**hCG_1991735 HCG1991735, isoform CRA_a, Homo sapiens [A0A024RC65]**

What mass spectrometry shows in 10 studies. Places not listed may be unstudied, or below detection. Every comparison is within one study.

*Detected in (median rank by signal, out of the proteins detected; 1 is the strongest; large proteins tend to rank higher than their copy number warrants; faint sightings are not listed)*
- coronary artery smooth muscle cells — no. 78 of 3600 (2 studies, 72 to 83)
- hTERT-BJ-5ta fibroblasts — no. 120 of 2300 (1 study)
- liver microtissues — no. 460 of 1300 (1 study)
- mitral valve — no. 410 of 780 (1 study)

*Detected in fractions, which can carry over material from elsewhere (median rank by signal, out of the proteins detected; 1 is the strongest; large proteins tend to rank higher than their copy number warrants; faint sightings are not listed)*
- monocyte-derived macrophages, cell surface — no. 2 of 890 (1 study)
- RPE-1 cells, cell-derived extracellular matrix — no. 80 of 1200 (1 study)
- Man-13 embryonic stem cells, culture medium — no. 470 of 2300 (1 study)

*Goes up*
- human induced pluripotent stem cells undergoing hepatogenic differentiation | day 12 of hepatogenic differentiation vs day 0 undifferentiated | 1.6× (n=4)

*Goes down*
- surface proteins of human monocyte-derived macrophages differentiated in culture from CD14+ blood monocytes | interferon gamma (M1 polarisation) vs M-CSF-only control | 1.5× (n=2)

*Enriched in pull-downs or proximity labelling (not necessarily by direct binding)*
- chromatin immunoprecipitates from doxycycline-induced human H9-TCF7L1 embryonic stem cells | anti-FLAG (FLAG-TCF7L1) pull-down vs IgG control | 7× (n=3)